## Rattus norvegicus Dpp6, A-type potassium channel modulatory protein DPP6

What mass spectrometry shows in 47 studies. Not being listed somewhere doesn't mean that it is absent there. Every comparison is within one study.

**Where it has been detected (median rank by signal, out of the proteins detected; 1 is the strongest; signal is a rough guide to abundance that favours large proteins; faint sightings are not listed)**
• medial amygdala [no. 220 of 4500 (1 study)]
• lateral septum [no. 220 of 3800 (1 study)]
• frontal cortex [no. 340 of 5800 (2 studies, 180 to 500)]
• hippocampus [no. 370 of 4200 (10 studies, middle half 310 to 450)]
• cerebellum molecular layer [no. 570 of 5100 (1 study)]
• nucleus accumbens [no. 630 of 5900 (2 studies, 420 to 830)]
• neocortex [no. 500 of 3300 (1 study)]
• cerebral cortex [no. 560 of 3900 (1 study)]
• medial prefrontal cortex [no. 660 of 4500 (1 study)]
• brain [no. 650 of 3200 (9 studies, middle half 600 to 710)]
• spinal cord [no. 940 of 5500 (4 studies, 650 to 1300)]
• neurointermediate lobe of pituitary [no. 1200 of 7400 (2 studies, 1100 to 1300)]
• cerebellar white matter [no. 1000 of 4900 (1 study)]
• spinal dorsal horn [no. 950 of 1700 (1 study)]
• cortical neurons [no. 1300 of 3300 (2 studies, 1300 to 1400)]
• cultured neuronal cells [no. 3000 of 6300 (1 study)]
• INS-1E cells [no. 4300 of 10000 (1 study)]
• trigeminal ganglion [no. 3100 of 4800 (1 study)]

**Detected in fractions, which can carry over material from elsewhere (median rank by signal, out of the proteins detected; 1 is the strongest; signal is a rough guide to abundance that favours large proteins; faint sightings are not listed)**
• frontal cortex, synaptosomes [no. 110 of 6700 (1 study)]
• hippocampus, synaptoneurosomes [no. 100 of 3800 (1 study)]
• cortical neurons, cell surface [no. 69 of 830 (1 study)]
• prefrontal cortex, synaptosomes [no. 150 of 1800 (1 study)]
• hippocampus, synaptosomes [no. 190 of 2100 (1 study)]
• brain, synaptic vesicles [no. 210 of 2300 (2 studies, 180 to 230)]
• striatum, membranes [no. 300 of 2400 (1 study)]
• cultured neurons, membranes [no. 410 of 2300 (1 study)]

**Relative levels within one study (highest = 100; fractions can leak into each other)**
• brain 100
• fractions of INS-1E cells: nucleus 100, membranes 76, whole 73, cytoplasm 7

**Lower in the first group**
• thapsigargin 200 nM (16 h) vs untreated, in rat INS-1E insulinoma cells: 1.6-fold (n=2)
• thapsigargin 200 nM (24 h) vs untreated, in rat INS-1E insulinoma cells: 1.6-fold (n=2)

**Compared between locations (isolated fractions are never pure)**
• synaptic vesicle fraction vs synaptosome fraction, in Rattus norvegicus brain: 2.3-fold higher (n=3)
• brain vs liver, in Rattus norvegicus: quantified only in brain (n=3)
• cytoplasm vs total lysate, in Rattus norvegicus INS-1E cells: 13-fold lower (n=3)
• liver vs brain, in Rattus norvegicus: quantified only in brain (n=8, technical repeats)